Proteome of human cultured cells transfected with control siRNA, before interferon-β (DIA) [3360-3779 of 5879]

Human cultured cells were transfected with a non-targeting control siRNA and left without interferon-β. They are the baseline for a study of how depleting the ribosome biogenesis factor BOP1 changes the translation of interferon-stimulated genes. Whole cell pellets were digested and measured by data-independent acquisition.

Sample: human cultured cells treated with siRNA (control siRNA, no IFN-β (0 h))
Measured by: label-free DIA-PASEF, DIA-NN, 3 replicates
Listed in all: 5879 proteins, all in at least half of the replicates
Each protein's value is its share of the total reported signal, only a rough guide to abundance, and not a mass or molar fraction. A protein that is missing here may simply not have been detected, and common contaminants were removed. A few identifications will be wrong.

ELP3 Elongator complex protein 3  55 ppm
STRIP2 Striatin-interacting protein 2  55 ppm
APTX Aprataxin  55 ppm
PAPSS1 Bifunctional 3'-phosphoadenosine 5'-phosphosulfate synthase 1  55 ppm
B3GALT6 Beta-1,3-galactosyltransferase 6  55 ppm
ASPSCR1 Tether containing UBX domain for GLUT4  55 ppm
EPS15 Epidermal growth factor receptor substrate 15  55 ppm
PTRHD1 Putative peptidyl-tRNA hydrolase PTRHD1  55 ppm
VAMP3 Vesicle-associated membrane protein 3  55 ppm
NUDT8 Mitochondrial coenzyme A diphosphatase NUDT8  55 ppm
MT-ND5 NADH-ubiquinone oxidoreductase chain 5  55 ppm
EDC3 Enhancer of mRNA-decapping protein 3  55 ppm
ARHGAP17 Rho GTPase-activating protein 17  55 ppm
RAB15 Ras-related protein Rab-15  55 ppm
AASDHPPT L-aminoadipate-semialdehyde dehydrogenase-phosphopantetheinyl transferase  55 ppm
TATDN1 Deoxyribonuclease TATDN1  55 ppm
TENT4B Terminal nucleotidyltransferase 4B  55 ppm
COPS6 COP9 signalosome complex subunit 6  55 ppm
ADGRE5 Adhesion G protein-coupled receptor E5  55 ppm
RPS19BP1 Active regulator of SIRT1  55 ppm
IQSEC2 IQ motif and SEC7 domain-containing protein 2  55 ppm
CTDNEP1 CTD nuclear envelope phosphatase 1  55 ppm
SELENOS Selenoprotein S  55 ppm
MTOR Serine/threonine-protein kinase mTOR  55 ppm
STRN Striatin  55 ppm
IGFBP2 Insulin-like growth factor-binding protein 2  55 ppm
NGDN Neuroguidin  55 ppm
RNF20 E3 ubiquitin-protein ligase BRE1A  55 ppm
PPP1R7 Protein phosphatase 1 regulatory subunit 7  55 ppm
CC2D1A Coiled-coil and C2 domain-containing protein 1A  55 ppm
VMA22 Vacuolar ATPase assembly protein VMA22  55 ppm
VBP1 Prefoldin subunit 3  55 ppm
CLNS1A Methylosome subunit pICln  55 ppm
KLC2 Kinesin light chain 2  55 ppm
MEMO1 Protein MEMO1  55 ppm
NAPG Gamma-soluble NSF attachment protein  55 ppm
TAX1BP3 Tax1-binding protein 3  55 ppm
VEZT Vezatin  54 ppm
NDUFAF5 Arginine-hydroxylase NDUFAF5, mitochondrial  54 ppm
WDR55 WD repeat-containing protein 55  54 ppm
TMEM237 Transmembrane protein 237  54 ppm
HFE Hereditary hemochromatosis protein  54 ppm
AMIGO2 Amphoterin-induced protein 2  54 ppm
ZDHHC17 Palmitoyltransferase ZDHHC17  54 ppm
POLD2 DNA polymerase delta subunit 2  54 ppm
SEC24A Protein transport protein Sec24A  54 ppm
PPP4R3A Serine/threonine-protein phosphatase 4 regulatory subunit 3A  54 ppm
BET1 BET1 homolog  54 ppm
PDCD2L Programmed cell death protein 2-like  54 ppm
DMTN Dematin  54 ppm
PARS2 Probable proline--tRNA ligase, mitochondrial  54 ppm
TASOR Protein TASOR  54 ppm
PFKL ATP-dependent 6-phosphofructokinase, liver type  54 ppm
TRMT5 tRNA (guanine(37)-N(1))-methyltransferase  54 ppm
LIMA1 LIM domain and actin-binding protein 1  54 ppm
HAT1 Histone acetyltransferase type B catalytic subunit  54 ppm
NT5DC3 5'-nucleotidase domain-containing protein 3  54 ppm
SCYL1 N-terminal kinase-like protein  54 ppm
GLT8D1 Glycosyltransferase 8 domain-containing protein 1  54 ppm
VAC14 Protein VAC14 homolog  54 ppm
GLRX Glutaredoxin-1  54 ppm
UQCC6 Ubiquinol-cytochrome c reductase complex assembly factor 6  54 ppm, found in 2 of 3
VPS45 Vacuolar protein sorting-associated protein 45  54 ppm
RARS2 Probable arginine--tRNA ligase, mitochondrial  54 ppm
MAP7D1 MAP7 domain-containing protein 1  54 ppm
CHD3 Chromodomain-helicase-DNA-binding protein 3  54 ppm
MPHOSPH10 U3 small nucleolar ribonucleoprotein protein MPP10  54 ppm
SNAP29 Synaptosomal-associated protein 29  54 ppm
PHF14 PHD finger protein 14  54 ppm
QSOX1 Sulfhydryl oxidase 1  54 ppm
PPID Peptidyl-prolyl cis-trans isomerase D  54 ppm
FGD4 FYVE, RhoGEF and PH domain-containing protein 4  54 ppm
MTA3 Metastasis-associated protein MTA3  54 ppm
WDR19 WD repeat-containing protein 19  54 ppm
NEMF Ribosome quality control complex subunit NEMF  54 ppm
EXOC1 Exocyst complex component 1  54 ppm
IFI35 Interferon-induced 35 kDa protein  54 ppm
NAA35 N-alpha-acetyltransferase 35, NatC auxiliary subunit  54 ppm
TUBGCP2 Gamma-tubulin complex component 2  54 ppm
SLC20A1 Sodium-dependent phosphate transporter 1  53 ppm
ARMC10 Armadillo repeat-containing protein 10  53 ppm
QSOX2 Sulfhydryl oxidase 2  53 ppm
RBM34 RNA-binding protein 34  53 ppm
SMN1 Survival motor neuron protein  53 ppm
COPE Coatomer subunit epsilon  53 ppm
SEH1L Nucleoporin SEH1  53 ppm
THBD Thrombomodulin  53 ppm
DDR1 Epithelial discoidin domain-containing receptor 1  53 ppm
EXOC8 Exocyst complex component 8  53 ppm
AAMP Angio-associated migratory cell protein  53 ppm
COL4A2 Collagen alpha-2(IV) chain  53 ppm
WASHC5 WASH complex subunit 5  53 ppm
DCK Deoxycytidine kinase  53 ppm
INTS3 Integrator complex subunit 3  53 ppm
VPS51 Vacuolar protein sorting-associated protein 51 homolog  53 ppm
ARIH1 E3 ubiquitin-protein ligase ARIH1  53 ppm
ARAF Serine/threonine-protein kinase A-Raf  53 ppm
SPRYD7 SPRY domain-containing protein 7  53 ppm
CCDC127 Coiled-coil domain-containing protein 127  53 ppm
MAX Protein max  53 ppm
ANAPC2 Anaphase-promoting complex subunit 2  53 ppm
TRUB2 Pseudouridylate synthase TRUB2, mitochondrial  53 ppm
EXOSC7 Exosome complex component RRP42  53 ppm
NAE1 NEDD8-activating enzyme E1 regulatory subunit  53 ppm
PBRM1 Protein polybromo-1  53 ppm
SLC29A1 Equilibrative nucleoside transporter 1  53 ppm
CLIP1 CAP-Gly domain-containing linker protein 1  53 ppm
EML1 Echinoderm microtubule-associated protein-like 1  53 ppm
SIRT5 NAD-dependent protein deacylase sirtuin-5, mitochondrial  53 ppm
AGL Glycogen debranching enzyme  53 ppm
CCDC97 Coiled-coil domain-containing protein 97  53 ppm
PPP4R2 Serine/threonine-protein phosphatase 4 regulatory subunit 2  53 ppm
CDC27 Cell division cycle protein 27 homolog  53 ppm
GNB4 Guanine nucleotide-binding protein subunit beta-4  53 ppm
POGLUT3 Protein O-glucosyltransferase 3  53 ppm
TERF2 Telomeric repeat-binding factor 2  53 ppm
C11orf54 Ester hydrolase C11orf54  53 ppm
JADE2 E3 ubiquitin-protein ligase Jade-2  53 ppm
CACYBP Calcyclin-binding protein  53 ppm
DAPK1 Death-associated protein kinase 1  53 ppm
NEK9 Serine/threonine-protein kinase Nek9  53 ppm
MDN1 Midasin  53 ppm
FN3KRP Ketosamine-3-kinase  53 ppm
PELO Protein pelota homolog  53 ppm
HERC4 Probable E3 ubiquitin-protein ligase HERC4  53 ppm
TM7SF2 Delta(14)-sterol reductase TM7SF2  52 ppm
ANKRD46 Ankyrin repeat domain-containing protein 46  52 ppm
NOL7 U3 small nucleolar RNA-associated protein NOL7  52 ppm
FNBP4 Formin-binding protein 4  52 ppm
MAP2K4 Dual specificity mitogen-activated protein kinase kinase 4  52 ppm
MPHOSPH8 M-phase phosphoprotein 8  52 ppm
CTCF Transcriptional repressor CTCF  52 ppm
ACSS1 Acetyl-coenzyme A synthetase 2-like, mitochondrial  52 ppm
CRIM1 Cysteine-rich motor neuron 1 protein  52 ppm
ALAS1 5-aminolevulinate synthase, non-specific, mitochondrial  52 ppm
ECPAS Proteasome adapter and scaffold protein ECM29  52 ppm
METTL13 eEF1A lysine and N-terminal methyltransferase  52 ppm
RPP14 Ribonuclease P protein subunit p14  52 ppm
KDM3B Lysine-specific demethylase 3B  52 ppm
NHLRC3 NHL repeat-containing protein 3  52 ppm
NEK7 Serine/threonine-protein kinase Nek7  52 ppm
COG7 Conserved oligomeric Golgi complex subunit 7  52 ppm
TMEM63B Mechanosensitive cation channel TMEM63B  52 ppm
OPTN Optineurin  52 ppm
PIP4K2B Phosphatidylinositol 5-phosphate 4-kinase type-2 beta  52 ppm
IFI16 Gamma-interferon-inducible protein 16  52 ppm
USE1 Vesicle transport protein USE1  52 ppm
ALDOC Fructose-bisphosphate aldolase C  52 ppm
SGSH N-sulphoglucosamine sulphohydrolase  52 ppm
NDFIP1 NEDD4 family-interacting protein 1  52 ppm
MTCL1 Microtubule cross-linking factor 1  52 ppm
SORBS3 Vinexin  52 ppm
WDR5 WD repeat-containing protein 5  52 ppm
DDX43 Probable ATP-dependent RNA helicase DDX43  52 ppm
FAM169A Soluble lamin-associated protein of 75 kDa  52 ppm
CDKAL1 Threonylcarbamoyladenosine tRNA methylthiotransferase  52 ppm
ACOX3 Peroxisomal acyl-coenzyme A oxidase 3  52 ppm
PFDN4 Prefoldin subunit 4  52 ppm
COL7A1 Collagen alpha-1(VII) chain  52 ppm
CCDC43 Coiled-coil domain-containing protein 43  52 ppm
JUN Transcription factor Jun  52 ppm
RPP25L Ribonuclease P protein subunit p25-like protein  52 ppm
RB1 Retinoblastoma-associated protein  52 ppm
GSK3A Glycogen synthase kinase-3 alpha  51 ppm
ETV6 Transcription factor ETV6  51 ppm
MED10 Mediator of RNA polymerase II transcription subunit 10  51 ppm
EIF2B4 Translation initiation factor eIF2B subunit delta  51 ppm
EHBP1 EH domain-binding protein 1  51 ppm
GLYR1 Cytokine-like nuclear factor N-PAC  51 ppm
PITPNA Phosphatidylinositol transfer protein alpha isoform  51 ppm
ALG6 Dolichyl pyrophosphate Man9GlcNAc2 alpha-1,3-glucosyltransferase  51 ppm
SYNE2 Nesprin-2  51 ppm
KIF1B Kinesin-like protein KIF1B  51 ppm
BPNT1 3'(2'),5'-bisphosphate nucleotidase 1  51 ppm
ARHGEF12 Rho guanine nucleotide exchange factor 12  51 ppm
MON2 Protein MON2 homolog  51 ppm
HELLS Lymphoid-specific helicase  51 ppm
RANBP6 Ran-binding protein 6  51 ppm
PSMB3 Proteasome subunit beta type-3  51 ppm
SLC25A29 Mitochondrial basic amino acids transporter  51 ppm
NIPBL Nipped-B-like protein  51 ppm
FAM241A Uncharacterized protein FAM241A  51 ppm
TMEM177 Transmembrane protein 177  51 ppm
TAF6 Transcription initiation factor TFIID subunit 6  51 ppm
DUS2 tRNA-dihydrouridine(20) synthase [NAD(P)+]-like  51 ppm
WDHD1 WD repeat and HMG-box DNA-binding protein 1  51 ppm
AAGAB Alpha- and gamma-adaptin-binding protein p34  51 ppm
UFSP2 Ufm1-specific protease 2  51 ppm
SLC25A19 Mitochondrial thiamine pyrophosphate carrier  51 ppm
QRSL1 Glutamyl-tRNA(Gln) amidotransferase subunit A, mitochondrial  51 ppm
SLC41A3 Solute carrier family 41 member 3  51 ppm
UBE3C Ubiquitin-protein ligase E3C  51 ppm
ELMO2 Engulfment and cell motility protein 2  51 ppm
GOLGA4 Golgin subfamily A member 4  51 ppm
GMDS GDP-mannose 4,6 dehydratase  51 ppm
SPTY2D1 Protein SPT2 homolog  51 ppm
UTP23 rRNA-processing protein UTP23 homolog  51 ppm
GLCE D-glucuronyl C5-epimerase  51 ppm
ARPC5L Actin-related protein 2/3 complex subunit 5-like protein  51 ppm
DHRS7B Dehydrogenase/reductase SDR family member 7B  50 ppm
GEMIN6 Gem-associated protein 6  50 ppm
CD2AP CD2-associated protein  50 ppm
FANCI Fanconi anemia group I protein  50 ppm
FLYWCH2 FLYWCH family member 2  50 ppm
TXNDC11 Thioredoxin domain-containing protein 11  50 ppm
TEFM Transcription elongation factor, mitochondrial  50 ppm
HINT3 Adenosine 5'-monophosphoramidase HINT3  50 ppm
DNPEP Aspartyl aminopeptidase  50 ppm
WIPF2 WAS/WASL-interacting protein family member 2  50 ppm
PLPP1 Phospholipid phosphatase 1  50 ppm
ACAD10 Acyl-CoA dehydrogenase family member 10  50 ppm
ANLN Anillin  50 ppm
XPC DNA repair protein complementing XP-C cells  50 ppm
MFAP3 Microfibril-associated glycoprotein 3  50 ppm
GMFB Glia maturation factor beta  50 ppm
MARK2 Serine/threonine-protein kinase MARK2  50 ppm
FKBP5 Peptidyl-prolyl cis-trans isomerase FKBP5  50 ppm
FNDC3A Fibronectin type-III domain-containing protein 3A  50 ppm
RBM26 RNA-binding protein 26  50 ppm
VANGL1 Vang-like protein 1  50 ppm
TK1 Thymidine kinase, cytosolic  50 ppm
CDC16 Cell division cycle protein 16 homolog  50 ppm
STK24 Serine/threonine-protein kinase 24  50 ppm
PRMT3 Protein arginine N-methyltransferase 3  50 ppm
CUL2 Cullin-2  50 ppm
WNK1 Serine/threonine-protein kinase WNK1  50 ppm
EP400 E1A-binding protein p400  50 ppm
COPS2 COP9 signalosome complex subunit 2  50 ppm
TRAPPC4 Trafficking protein particle complex subunit 4  50 ppm
STX10 Syntaxin-10  50 ppm
ROCK2 Rho-associated protein kinase 2  50 ppm
FAM98B Protein FAM98B  50 ppm
NEPRO Nucleolus and neural progenitor protein  50 ppm
GLA Alpha-galactosidase A  50 ppm
SLMAP Sarcolemmal membrane-associated protein  50 ppm
EIF2D Eukaryotic translation initiation factor 2D  50 ppm
NRF1 Nuclear respiratory factor 1  50 ppm
ARFGAP2 ADP-ribosylation factor GTPase-activating protein 2  50 ppm
AP3S1 AP-3 complex subunit sigma-1  50 ppm
MTFMT Methionyl-tRNA formyltransferase, mitochondrial  50 ppm
JAG1 Protein jagged-1  49 ppm
PRNP Major prion protein  49 ppm
NMI N-myc-interactor  49 ppm
MTPN Myotrophin  49 ppm
ARHGEF7 Rho guanine nucleotide exchange factor 7  49 ppm
BLTP2 Bridge-like lipid transfer protein family member 2  49 ppm
NELFA Negative elongation factor A  49 ppm
MED15 Mediator of RNA polymerase II transcription subunit 15  49 ppm
FTO Alpha-ketoglutarate-dependent dioxygenase FTO  49 ppm
CHCHD4 Mitochondrial intermembrane space import and assembly protein 40  49 ppm
ATP6V1H V-type proton ATPase subunit H  49 ppm
DLG1 Disks large homolog 1  49 ppm
AACS Acetoacetyl-CoA synthetase  49 ppm
DAG1 Dystroglycan 1  49 ppm
FNTA Protein farnesyltransferase/geranylgeranyltransferase type-1 subunit alpha  49 ppm
P3H4 Endoplasmic reticulum protein SC65  49 ppm
PRKACA cAMP-dependent protein kinase catalytic subunit alpha  49 ppm
AXL Tyrosine-protein kinase receptor UFO  49 ppm
MLH1 DNA mismatch repair protein Mlh1  49 ppm
TRAPPC1 Trafficking protein particle complex subunit 1  49 ppm
FBLN1 Fibulin-1  49 ppm
SLC39A10 Zinc transporter ZIP10  49 ppm
TAF9 Transcription initiation factor TFIID subunit 9  49 ppm
ARFGAP3 ADP-ribosylation factor GTPase-activating protein 3  49 ppm
CBX8 Chromobox protein homolog 8  49 ppm
GPX1 Glutathione peroxidase 1  49 ppm
P3H3 Prolyl 3-hydroxylase 3  49 ppm
MBTPS2 Membrane-bound transcription factor site-2 protease  49 ppm
CLDND1 Claudin domain-containing protein 1  49 ppm
COIL Coilin  48 ppm
TOM1L2 TOM1-like protein 2  48 ppm
GGCX Vitamin K-dependent gamma-carboxylase  48 ppm
TRANK1 TPR and ankyrin repeat-containing protein 1  48 ppm
MSRB2 Methionine-R-sulfoxide reductase B2, mitochondrial  48 ppm
TMEM87A Transmembrane protein 87A  48 ppm
ITSN2 Intersectin-2  48 ppm
PPIE Peptidyl-prolyl cis-trans isomerase E  48 ppm
ADO 2-aminoethanethiol dioxygenase  48 ppm
HLA-H Putative HLA class I histocompatibility antigen, alpha chain H  48 ppm, found in 2 of 3
NR3C1 Glucocorticoid receptor  48 ppm
PTPRM Receptor-type tyrosine-protein phosphatase mu  48 ppm
RAB3A Ras-related protein Rab-3A  48 ppm
CFAP20 Cilia- and flagella-associated protein 20  48 ppm
GATD1 Glutamine amidotransferase-like class 1 domain-containing protein 1  48 ppm
RIN1 Ras and Rab interactor 1  48 ppm
WIZ Protein Wiz  48 ppm
NHSL3 NHS-like protein 3  48 ppm
TMEM231 Transmembrane protein 231  48 ppm
SKIC2 Superkiller complex protein 2  48 ppm
PTPN2 Tyrosine-protein phosphatase non-receptor type 2  48 ppm
NACC1 Nucleus accumbens-associated protein 1  48 ppm
TRIR Telomerase RNA component interacting RNase  48 ppm
POGZ Pogo transposable element with ZNF domain  48 ppm
INTS4 Integrator complex subunit 4  48 ppm
THSD4 Thrombospondin type-1 domain-containing protein 4  48 ppm
FAF1 FAS-associated factor 1  48 ppm
SH3GLB1 Endophilin-B1  48 ppm
ECSIT Evolutionarily conserved signaling intermediate in Toll pathway, mitochondrial  48 ppm
COQ8A Atypical kinase COQ8A, mitochondrial  48 ppm
ZC3H15 Zinc finger CCCH domain-containing protein 15  48 ppm
PPP1R14A Protein phosphatase 1 regulatory subunit 14A  48 ppm
GPCPD1 Glycerophosphocholine phosphodiesterase GPCPD1  48 ppm
TERF2IP Telomeric repeat-binding factor 2-interacting protein 1  48 ppm
VPS16 Vacuolar protein sorting-associated protein 16 homolog  48 ppm
GATM Glycine amidinotransferase, mitochondrial  48 ppm
VPS33B Vacuolar protein sorting-associated protein 33B  48 ppm
NR2F1 COUP transcription factor 1  48 ppm
BTN2A1 Butyrophilin subfamily 2 member A1  48 ppm
SRCAP Helicase SRCAP  48 ppm
C6orf89 Bombesin receptor-activated protein C6orf89  48 ppm
SPPL2B Signal peptide peptidase-like 2B  48 ppm
ZMYND8 MYND-type zinc finger-containing chromatin reader ZMYND8  48 ppm
SLC25A17 Peroxisomal membrane protein PMP34  48 ppm
QTRT2 Queuine tRNA-ribosyltransferase accessory subunit 2  48 ppm
SFXN5 Sideroflexin-5  48 ppm
ZC3H13 Zinc finger CCCH domain-containing protein 13  48 ppm
NOSIP Nitric oxide synthase-interacting protein  48 ppm
LRRC20 Leucine-rich repeat-containing protein 20  48 ppm
DPYSL4 Dihydropyrimidinase-related protein 4  48 ppm
TYSND1 Peroxisomal leader peptide-processing protease  48 ppm
PHKA2 Phosphorylase b kinase regulatory subunit alpha, liver isoform  48 ppm
ZNF687 Zinc finger protein 687  48 ppm
METTL1 tRNA (guanine-N(7)-)-methyltransferase  48 ppm
PLAU Urokinase-type plasminogen activator  48 ppm
SHCBP1 SHC SH2 domain-binding protein 1  48 ppm
PNRC1 Proline-rich nuclear receptor coactivator 1  48 ppm, found in 2 of 3
SLC19A1 Reduced folate transporter  48 ppm
MECP2 Methyl-CpG-binding protein 2  48 ppm
LIN54 Protein lin-54 homolog  48 ppm
EHMT1 Histone-lysine N-methyltransferase EHMT1  48 ppm
RP2 Protein XRP2  48 ppm
C2CD5 C2 domain-containing protein 5  48 ppm
GDAP2 Ganglioside-induced differentiation-associated protein 2  48 ppm
PEX6 Peroxisomal ATPase PEX6  48 ppm
TBK1 Serine/threonine-protein kinase TBK1  47 ppm
SMG8 Nonsense-mediated mRNA decay factor SMG8  47 ppm
SLC39A14 Metal cation symporter ZIP14  47 ppm
REXO4 RNA exonuclease 4  47 ppm
FERMT2 Fermitin family homolog 2  47 ppm
KIFC1 Kinesin-like protein KIFC1  47 ppm
NELFCD Negative elongation factor C/D  47 ppm
FGFR4 Fibroblast growth factor receptor 4  47 ppm
PACC1 Proton-activated chloride channel  47 ppm
PLD1 Phospholipase D1  47 ppm
PIP4P1 Type 1 phosphatidylinositol 4,5-bisphosphate 4-phosphatase  47 ppm
CDK5 Cyclin-dependent kinase 5  47 ppm
MPC1 Mitochondrial pyruvate carrier 1  47 ppm
GIPC1 PDZ domain-containing protein GIPC1  47 ppm
PSMB10 Proteasome subunit beta type-10  47 ppm
TRMT1 tRNA (guanine(26)-N(2))-dimethyltransferase  47 ppm
ARHGAP26 Rho GTPase-activating protein 26  47 ppm
HEATR3 HEAT repeat-containing protein 3  47 ppm
PARP9 Protein mono-ADP-ribosyltransferase PARP9  47 ppm
MEN1 Menin  47 ppm
TBXAS1 Thromboxane-A synthase  47 ppm
EIF2B2 Translation initiation factor eIF2B subunit beta  47 ppm
SLC38A1 Sodium-coupled neutral amino acid symporter 1  47 ppm
PPP1R12C Protein phosphatase 1 regulatory subunit 12C  47 ppm
RMND1 Required for meiotic nuclear division protein 1 homolog  47 ppm
NCAPH Condensin complex subunit 2  47 ppm
UBLCP1 Ubiquitin-like domain-containing CTD phosphatase 1  47 ppm
TRIP4 Activating signal cointegrator 1  47 ppm
AFAP1 Actin filament-associated protein 1  47 ppm
MFAP1 Microfibrillar-associated protein 1  47 ppm
ALG3 Dol-P-Man:Man(5)GlcNAc(2)-PP-Dol alpha-1,3-mannosyltransferase  47 ppm
ZDHHC9 Palmitoyltransferase ZDHHC9  47 ppm
CNTNAP3B Contactin-associated protein-like 3B  47 ppm
PGM3 Phosphoacetylglucosamine mutase  47 ppm
RFC1 Replication factor C subunit 1  47 ppm
SHC1 SHC-transforming protein 1  47 ppm
TPD52L1 Tumor protein D53  47 ppm
PTPRA Receptor-type tyrosine-protein phosphatase alpha  47 ppm
CD99L2 CD99 antigen-like protein 2  47 ppm
UBE3A Ubiquitin-protein ligase E3A  47 ppm
GTF2B Transcription initiation factor IIB  47 ppm
DNAJB14 DnaJ homolog subfamily B member 14  47 ppm
STK11IP Serine/threonine-protein kinase 11-interacting protein  47 ppm
PTGR3 Prostaglandin reductase 3  46 ppm
RCOR1 REST corepressor 1  46 ppm
MRPS18C Small ribosomal subunit protein bS18m  46 ppm
BABAM2 BRISC and BRCA1-A complex member 2  46 ppm
AKAP9 A-kinase anchor protein 9  46 ppm
WAPL Wings apart-like protein homolog  46 ppm
ALG9 Alpha-1,2-mannosyltransferase ALG9  46 ppm
RICTOR Rapamycin-insensitive companion of mTOR  46 ppm
TAB1 TGF-beta-activated kinase 1 and MAP3K7-binding protein 1  46 ppm
SENP1 Sentrin-specific protease 1  46 ppm
UTP25 U3 small nucleolar RNA-associated protein 25 homolog  46 ppm
PTMA Prothymosin alpha  46 ppm
TMEM161A Transmembrane protein 161A  46 ppm
AARSD1 Alanyl-tRNA editing protein Aarsd1  46 ppm
INTS5 Integrator complex subunit 5  46 ppm
CD276 CD276 antigen  46 ppm
ITPR2 Inositol 1,4,5-trisphosphate-gated calcium channel ITPR2  46 ppm
MED13 Mediator of RNA polymerase II transcription subunit 13  46 ppm
ILKAP Integrin-linked kinase-associated serine/threonine phosphatase 2C  46 ppm
DENND10P1/DENND10 Putative DENN domain-containing protein 10 B  46 ppm
PPIP5K2 Inositol hexakisphosphate and diphosphoinositol-pentakisphosphate kinase 2  46 ppm
CARMIL1 F-actin-uncapping protein LRRC16A  46 ppm
PPAT Amidophosphoribosyltransferase  46 ppm
TCF25 Ribosome quality control complex subunit TCF25  46 ppm
SAMD1 Sterile alpha motif domain-containing protein 1  46 ppm
PURA Transcriptional activator protein Pur-alpha  46 ppm
NTN4 Netrin-4  46 ppm
FRK Tyrosine-protein kinase FRK  46 ppm
TRIP11 Thyroid receptor-interacting protein 11  46 ppm
PM20D2 Xaa-Arg dipeptidase  46 ppm
MAN2B1 Lysosomal alpha-mannosidase  46 ppm
PTK2B Protein-tyrosine kinase 2-beta  46 ppm
OSBPL11 Oxysterol-binding protein-related protein 11  46 ppm
ALKBH5 RNA demethylase ALKBH5  46 ppm
NHLRC2 NHL repeat-containing protein 2  46 ppm
LRRC8A Volume-regulated anion channel subunit LRRC8A  46 ppm
GDPD1 Lysophospholipase D GDPD1  46 ppm
TRMT112 Multifunctional methyltransferase subunit TRM112-like protein  46 ppm
KDM1A Lysine-specific histone demethylase 1A  45 ppm
ERC2 ERC protein 2  45 ppm
MKRN2 E3 ubiquitin-protein ligase makorin-2  45 ppm
ARMC8 Armadillo repeat-containing protein 8  45 ppm
UBFD1 Ubiquitin domain-containing protein UBFD1  45 ppm, found in 2 of 3